**mscL (Large-conductance mechanosensitive channel), Proteus mirabilis**

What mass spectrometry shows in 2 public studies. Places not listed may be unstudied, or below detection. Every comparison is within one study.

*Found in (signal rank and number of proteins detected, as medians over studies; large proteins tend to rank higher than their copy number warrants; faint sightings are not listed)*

biofilm (Proteus mirabilis with Escherichia coli)	rank 160 of 5300 (1 study)
biofilm (Proteus mirabilis with Escherichia coli with Enterococcus faecalis)	rank 190 of 5700 (1 study)
biofilm (Proteus mirabilis with Enterococcus faecalis)	rank 210 of 5000 (1 study)
cultured cells	rank 450 of 1700 (1 study)